## Proteome of mock-infected human HepG2 hepatoma cells (1 to 205 of 4731)

HepG2 is a human hepatoma cell line that keeps many hepatocyte features, including secretion of plasma proteins. These cells were mock infected as controls in a time-course study of hepatitis B virus infection, and samples from all time points are combined here. Whole-cell lysates were analysed by label-free data-independent acquisition mass spectrometry.

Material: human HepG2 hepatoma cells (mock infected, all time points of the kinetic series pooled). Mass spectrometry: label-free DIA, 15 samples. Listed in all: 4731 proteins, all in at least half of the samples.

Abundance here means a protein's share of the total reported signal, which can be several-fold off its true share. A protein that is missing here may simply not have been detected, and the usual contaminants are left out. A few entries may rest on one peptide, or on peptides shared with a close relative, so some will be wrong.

| Rank | Symbol | Protein | Share (%) |
| --- | --- | --- | --- |
| 1 | KRT8 | Keratin, type II cytoskeletal 8 | 3 |
| 2 | H4C1 | Histone H4 | 2.6 |
| 3 | CTSB | Cathepsin B | 2.4 |
| 4 | HSPD1 | 60 kDa heat shock protein, mitochondrial | 2 |
| 5 | ATP5F1B | ATP synthase F(1) complex subunit beta, mitochondrial | 1.8 |
| 6 | P4HB | Protein disulfide-isomerase | 1.4 |
| 7 | DHRS2 | Dehydrogenase/reductase SDR family member 2, mitochondrial | 1.2 |
| 8 | KRT18 | Keratin, type I cytoskeletal 18 | 1.2 |
| 9 | CALR | Calreticulin | 1.2 |
| 10 | HSPE1 | 10 kDa heat shock protein, mitochondrial | 1.1 |
| 11 | ATP5F1A | ATP synthase F(1) complex subunit alpha, mitochondrial | 1.1 |
| 12 | HSP90B1 | Endoplasmin | 0.99 |
| 13 | MDH2 | Malate dehydrogenase, mitochondrial | 0.95 |
| 14 | CTSA | Lysosomal protective protein | 0.93 |
| 15 | PRDX3 | Thioredoxin-dependent peroxide reductase, mitochondrial | 0.83 |
| 16 | HSPA5 | Endoplasmic reticulum chaperone BiP | 0.82 |
| 17 | CES1 | Liver carboxylesterase 1 | 0.79 |
| 18 | PDIA3 | Protein disulfide-isomerase A3 | 0.68 |
| 19 | ETFB | Electron transfer flavoprotein subunit beta | 0.66 |
| 20 | ALDH4A1 | Delta-1-pyrroline-5-carboxylate dehydrogenase, mitochondrial | 0.62 |
| 21 | PDIA6 | Protein disulfide-isomerase A6 | 0.57 |
| 22 | ALDH2 | Aldehyde dehydrogenase, mitochondrial | 0.54 |
| 23 | SOD2 | Superoxide dismutase [Mn], mitochondrial | 0.51 |
| 24 | HNRNPA2B1 | Heterogeneous nuclear ribonucleoproteins A2/B1 | 0.5 |
| 25 | TUFM | Elongation factor Tu, mitochondrial | 0.5 |
| 26 | ABAT | 4-aminobutyrate aminotransferase, mitochondrial | 0.47 |
| 27 | TRAP1 | Heat shock protein 75 kDa, mitochondrial | 0.43 |
| 28 | HSPA9 | Stress-70 protein, mitochondrial | 0.42 |
| 29 | ATP5F1D | ATP synthase F(1) complex subunit delta, mitochondrial | 0.41 |
| 30 | KRT19 | Keratin, type I cytoskeletal 19 | 0.4 |
| 31 | CS | Citrate synthase, mitochondrial | 0.36 |
| 32 | PCK2 | Phosphoenolpyruvate carboxykinase [GTP], mitochondrial | 0.36 |
| 33 | ECHS1 | Enoyl-CoA hydratase, mitochondrial | 0.35 |
| 34 | PDIA4 | Protein disulfide-isomerase A4 | 0.34 |
| 35 | EPHX1 | Epoxide hydrolase 1 | 0.33 |
| 36 | PHB |  | 0.31 |
| 37 | GAPDH | Glyceraldehyde-3-phosphate dehydrogenase | 0.3 |
| 38 | ATP5MG | ATP synthase F(0) complex subunit g, mitochondrial | 0.3 |
| 39 | CPVL | Probable serine carboxypeptidase CPVL | 0.29 |
| 40 | HNRNPK | Heterogeneous nuclear ribonucleoprotein K | 0.29 |
| 41 | FGG | Fibrinogen gamma chain | 0.28 |
| 42 | FGA | Fibrinogen alpha chain | 0.27 |
| 43 | ATP5PF | ATP synthase peripheral stalk subunit F6, mitochondrial | 0.26 |
| 44 | ACO2 | Aconitate hydratase, mitochondrial | 0.26 |
| 45 | TST | Thiosulfate sulfurtransferase | 0.24 |
| 46 | VDAC1 | Non-selective voltage-gated ion channel VDAC1 | 0.23 |
| 47 | SHMT2 | Serine hydroxymethyltransferase, mitochondrial | 0.23 |
| 48 | HADHB | Trifunctional enzyme subunit beta, mitochondrial | 0.23 |
| 49 | CES2 | Cocaine esterase | 0.23 |
| 50 | GLUD1 | Glutamate dehydrogenase 1, mitochondrial | 0.22 |
| 51 | RPN1 | Dolichyl-diphosphooligosaccharide--protein glycosyltransferase subunit 1 | 0.22 |
| 52 | MGST2 | Microsomal glutathione S-transferase 2 | 0.22 |
| 53 | CAT | Catalase | 0.21 |
| 54 | CYCS | Cytochrome c | 0.21 |
| 55 | LMNA | Prelamin-A/C | 0.2 |
| 56 | APOE | Apolipoprotein E | 0.2 |
| 57 | APMAP | Adipocyte plasma membrane-associated protein | 0.2 |
| 58 | ACSL5 | Long-chain-fatty-acid--CoA ligase 5 | 0.2 |
| 59 | ACADVL | Very long-chain specific acyl-CoA dehydrogenase, mitochondrial | 0.19 |
| 60 | SFPQ | Splicing factor, proline- and glutamine-rich | 0.19 |
| 61 | CALU | Calumenin | 0.19 |
| 62 | PRDX5 | Peroxiredoxin-5, mitochondrial | 0.18 |
| 63 | HNRNPA3 | Heterogeneous nuclear ribonucleoprotein A3 | 0.18 |
| 64 | DYNC1LI2 | Cytoplasmic dynein 1 light intermediate chain 2 | 0.18 |
| 65 | TXNDC5 | Thioredoxin domain-containing protein 5 | 0.18 |
| 66 | RPS14 | Small ribosomal subunit protein uS11 | 0.18 |
| 67 | AGMAT | Guanidino acid hydrolase, mitochondrial | 0.18 |
| 68 | PPIB | Peptidyl-prolyl cis-trans isomerase B | 0.18 |
| 69 | MYH9 | Myosin-9 | 0.17 |
| 70 | HSPA8 | Heat shock cognate 71 kDa protein | 0.17 |
| 71 | PHB2 | Prohibitin-2 | 0.17 |
| 72 | ECI1 | Enoyl-CoA delta isomerase 1, mitochondrial | 0.17 |
| 73 | DSG2 | Desmoglein-2 | 0.17 |
| 74 | HYOU1 | Hypoxia up-regulated protein 1 | 0.17 |
| 75 | AK2 | Adenylate kinase 2, mitochondrial | 0.17 |
| 76 | ACAT1 | Acetyl-CoA acetyltransferase, mitochondrial | 0.17 |
| 77 | CANX | Calnexin | 0.16 |
| 78 | NEU1 | Sialidase-1 | 0.16 |
| 79 | HNRNPC | Heterogeneous nuclear ribonucleoproteins C1/C2 | 0.16 |
| 80 | SFXN1 | Sideroflexin-1 | 0.16 |
| 81 | CYB5R3 | NADH-cytochrome b5 reductase 3 | 0.16 |
| 82 | RPL27A | Large ribosomal subunit protein uL15 | 0.15 |
| 83 | GLB1 | Beta-galactosidase | 0.15 |
| 84 | SCP2 | Sterol carrier protein 2 | 0.15 |
| 85 | POR | NADPH--cytochrome P450 reductase | 0.15 |
| 86 | ATP5F1C | ATP synthase F(1) complex subunit gamma, mitochondrial | 0.15 |
| 87 | PSAP | Prosaposin | 0.14 |
| 88 | ETFA | Electron transfer flavoprotein subunit alpha, mitochondrial | 0.14 |
| 89 | PRDX4 | Peroxiredoxin-4 | 0.14 |
| 90 | RPL22 | Large ribosomal subunit protein eL22 | 0.14 |
| 91 | HEXB | Beta-hexosaminidase subunit beta | 0.14 |
| 92 | METTL7A |  | 0.14 |
| 93 | ERP29 | Endoplasmic reticulum resident protein 29 | 0.14 |
| 94 | HSD17B4 | Peroxisomal multifunctional enzyme type 2 | 0.13 |
| 95 | RRBP1 | Ribosome-binding protein 1 | 0.13 |
| 96 | GOT2 | Aspartate aminotransferase, mitochondrial | 0.13 |
| 97 | HNRNPU | Heterogeneous nuclear ribonucleoprotein U | 0.13 |
| 98 | NCL | Nucleolin | 0.13 |
| 99 | GANAB | Neutral alpha-glucosidase AB | 0.13 |
| 100 | CNPY2 | Protein canopy homolog 2 | 0.13 |
| 101 | PPIA | Peptidyl-prolyl cis-trans isomerase A | 0.13 |
| 102 | PRDX1 | Peroxiredoxin-1 | 0.13 |
| 103 | SLC25A3 | Solute carrier family 25 member 3 | 0.13 |
| 104 | PRKCSH | Glucosidase 2 subunit beta | 0.13 |
| 105 | DHCR24 | Delta(24)-sterol reductase | 0.13 |
| 106 | DLST | Dihydrolipoyllysine-residue succinyltransferase component of 2-oxoglutarate dehydrogenase complex, mitochondrial | 0.13 |
| 107 | LRPPRC | Leucine-rich PPR motif-containing protein, mitochondrial | 0.12 |
| 108 | AK3 | GTP:AMP phosphotransferase AK3, mitochondrial | 0.12 |
| 109 | TPM3 | Tropomyosin alpha-3 chain | 0.12 |
| 110 | AIFM1 | Apoptosis-inducing factor 1, mitochondrial | 0.12 |
| 111 | GLRX5 | Glutaredoxin-related protein 5, mitochondrial | 0.12 |
| 112 | VCP | Transitional endoplasmic reticulum ATPase | 0.12 |
| 113 | ATP2A2 | Sarcoplasmic/endoplasmic reticulum calcium ATPase 2 | 0.12 |
| 114 | PC | Pyruvate carboxylase, mitochondrial | 0.12 |
| 115 | MYL6 | Myosin light polypeptide 6 | 0.12 |
| 116 | LRRC59 | Leucine-rich repeat-containing protein 59 | 0.12 |
| 117 | HIBADH | 3-hydroxyisobutyrate dehydrogenase, mitochondrial | 0.12 |
| 118 | DECR1 | 2,4-dienoyl-CoA reductase [(3E)-enoyl-CoA-producing], mitochondrial | 0.12 |
| 119 | IDH1 | Isocitrate dehydrogenase [NADP] cytoplasmic | 0.12 |
| 120 | SMARCD1 | SWI/SNF-related matrix-associated actin-dependent regulator of chromatin subfamily D member 1 | 0.12 |
| 121 | DCXR | L-xylulose reductase | 0.12 |
| 122 | GNS | N-acetylglucosamine-6-sulfatase | 0.12 |
| 123 | ILF2 | Interleukin enhancer-binding factor 2 | 0.11 |
| 124 | FBL | rRNA 2'-O-methyltransferase fibrillarin | 0.11 |
| 125 | HADHA | Trifunctional enzyme subunit alpha, mitochondrial | 0.11 |
| 126 | HNRNPD | Heterogeneous nuclear ribonucleoprotein D0 | 0.11 |
| 127 | ACADM | Medium-chain specific acyl-CoA dehydrogenase, mitochondrial | 0.11 |
| 128 | HSD17B10 | 3-hydroxyacyl-CoA dehydrogenase type-2 | 0.11 |
| 129 | VTN | Vitronectin | 0.11 |
| 130 | PEBP1 | Phosphatidylethanolamine-binding protein 1 | 0.11 |
| 131 | UQCRH | Cytochrome b-c1 complex subunit 6, mitochondrial | 0.11 |
| 132 | MAOB | Amine oxidase [flavin-containing] B | 0.11 |
| 133 | RPL36 | Large ribosomal subunit protein eL36 | 0.11 |
| 134 | ACAA2 | 3-ketoacyl-CoA thiolase, mitochondrial | 0.11 |
| 135 | GSTO1 | Glutathione S-transferase omega-1 | 0.11 |
| 136 | ACSS3 | Acyl-CoA synthetase short-chain family member 3, mitochondrial | 0.11 |
| 137 | HSP90AB1 | Heat shock protein HSP 90-beta | 0.11 |
| 138 | ENO1 | Alpha-enolase | 0.11 |
| 139 | CD59 | CD59 glycoprotein | 0.11 |
| 140 | C1QBP | Complement component 1 Q subcomponent-binding protein, mitochondrial | 0.1 |
| 141 | PRDX2 | Peroxiredoxin-2 | 0.1 |
| 142 | OAT | Ornithine aminotransferase, mitochondrial | 0.1 |
| 143 | ECH1 | Delta(3,5)-Delta(2,4)-dienoyl-CoA isomerase, mitochondrial | 0.1 |
| 144 | ALDH6A1 | Methylmalonate-semialdehyde/malonate-semialdehyde dehydrogenase [acylating], mitochondrial | 0.1 |
| 145 | ETHE1 | Persulfide dioxygenase ETHE1, mitochondrial | 0.1 |
| 146 | MTTP | Microsomal triglyceride transfer protein large subunit | 0.1 |
| 147 | MCCC2 | Methylcrotonoyl-CoA carboxylase beta chain, mitochondrial | 0.1 |
| 148 | SUCLG1 | Succinate--CoA ligase [ADP/GDP-forming] subunit alpha, mitochondrial | 0.1 |
| 149 | CYP27A1 | Sterol 26-hydroxylase, mitochondrial | 0.1 |
| 150 | STT3A | Dolichyl-diphosphooligosaccharide--protein glycosyltransferase subunit STT3A | 0.1 |
| 151 | DHX9 | ATP-dependent RNA helicase A | 0.1 |
| 152 | MLEC | Malectin | 0.099 |
| 153 | APOA1 | Apolipoprotein A-I | 0.097 |
| 154 | VAPA | Vesicle-associated membrane protein-associated protein A | 0.097 |
| 155 | HNRNPM | Heterogeneous nuclear ribonucleoprotein M | 0.095 |
| 156 | VDAC2 | Non-selective voltage-gated ion channel VDAC2 | 0.095 |
| 157 | DNAJB11 | DnaJ homolog subfamily B member 11 | 0.095 |
| 158 | HMGCL | Hydroxymethylglutaryl-CoA lyase, mitochondrial | 0.095 |
| 159 | ALDOA | Fructose-bisphosphate aldolase A | 0.094 |
| 160 | ATP5PD | ATP synthase peripheral stalk subunit d, mitochondrial | 0.094 |
| 161 | TPP1 | Tripeptidyl-peptidase 1 | 0.093 |
| 162 | APOC3 | Apolipoprotein C-III | 0.093 |
| 163 | COX5B | Cytochrome c oxidase subunit 5B, mitochondrial | 0.093 |
| 164 | TMEM205 | Transmembrane protein 205 | 0.093 |
| 165 | GSTK1 | Glutathione S-transferase kappa 1 | 0.092 |
| 166 | TIMM13 | Mitochondrial import inner membrane translocase subunit Tim13 | 0.092 |
| 167 | NOP58 | Nucleolar protein 58 | 0.092 |
| 168 | SRSF3 | Serine/arginine-rich splicing factor 3 | 0.091 |
| 169 | ESYT1 | Extended synaptotagmin-1 | 0.091 |
| 170 | ANXA5 | Annexin A5 | 0.09 |
| 171 | ATP5PO | ATP synthase peripheral stalk subunit OSCP, mitochondrial | 0.09 |
| 172 | TF | Serotransferrin | 0.09 |
| 173 | FAU | Ubiquitin-like FUBI-ribosomal protein eS30 fusion protein | 0.09 |
| 174 | ALDH9A1 | 4-trimethylaminobutyraldehyde dehydrogenase | 0.089 |
| 175 | ECI2 | Enoyl-CoA delta isomerase 2 | 0.089 |
| 176 | PFN1 | Profilin-1 | 0.088 |
| 177 | MACROH2A1 | Core histone macro-H2A.1 | 0.088 |
| 178 | HNRNPH1 | Heterogeneous nuclear ribonucleoprotein H | 0.088 |
| 179 | RPL7 | Large ribosomal subunit protein uL30 | 0.088 |
| 180 | PIPOX | Peroxisomal sarcosine oxidase | 0.087 |
| 181 | CTSD | Cathepsin D | 0.087 |
| 182 | MGST1 | Microsomal glutathione S-transferase 1 | 0.087 |
| 183 | HNRNPR | Heterogeneous nuclear ribonucleoprotein R | 0.087 |
| 184 | ALDH5A1 | Succinate-semialdehyde dehydrogenase, mitochondrial | 0.086 |
| 185 | TXN | Thioredoxin | 0.086 |
| 186 | H3-2 |  | 0.085 |
| 187 | SDHA | Succinate dehydrogenase [ubiquinone] flavoprotein subunit, mitochondrial | 0.085 |
| 188 | ALDH7A1 | Alpha-aminoadipic semialdehyde dehydrogenase | 0.083 |
| 189 | PKM | Pyruvate kinase PKM | 0.083 |
| 190 | MRPL12 | Large ribosomal subunit protein bL12m | 0.082 |
| 191 | ACOX1 | Peroxisomal acyl-coenzyme A oxidase 1 | 0.082 |
| 192 | SYT4 | Synaptotagmin-4 | 0.081 |
| 193 | PCYOX1 | Prenylcysteine oxidase 1 | 0.081 |
| 194 | TAF4B | Transcription initiation factor TFIID subunit 4B | 0.081 |
| 195 | AGPAT3 | 1-acyl-sn-glycerol-3-phosphate acyltransferase gamma | 0.081 |
| 196 | UQCRC2 | Cytochrome b-c1 complex subunit 2, mitochondrial | 0.08 |
| 197 | MDH1 | Malate dehydrogenase, cytoplasmic | 0.08 |
| 198 | CYB5A | Cytochrome b5 | 0.08 |
| 199 | DAD1 | Dolichyl-diphosphooligosaccharide--protein glycosyltransferase subunit DAD1 | 0.08 |
| 200 | TIMM8A | Mitochondrial import inner membrane translocase subunit Tim8 A | 0.079 |
| 201 | VAT1 | Synaptic vesicle membrane protein VAT-1 homolog | 0.079 |
| 202 | RALY | RNA-binding protein Raly | 0.079 |
| 203 | CYB5B | Cytochrome b5 type B | 0.078 |
| 204 | ACADSB | Short/branched chain specific acyl-CoA dehydrogenase, mitochondrial | 0.078 |
| 205 | CLTC | Clathrin heavy chain 1 | 0.077 |

Hepatocyte features stand out: the simple-epithelium keratins KRT8 and KRT18, liver carboxylesterase CES1, the fibrinogen gamma and alpha chains, and DHRS2, a reductase first described in HepG2 cells. Mitochondrial matrix proteins such as HSPD1, ATP synthase subunits, MDH2 and PRDX3, and ER-lumen chaperones such as P4HB, CALR and HSPA5, rank near the top. Protein amounts were derived from gene-specific peptides, so proteins that share most of their peptides with close paralogs, such as actins and tubulins, may rank lower than their true abundance.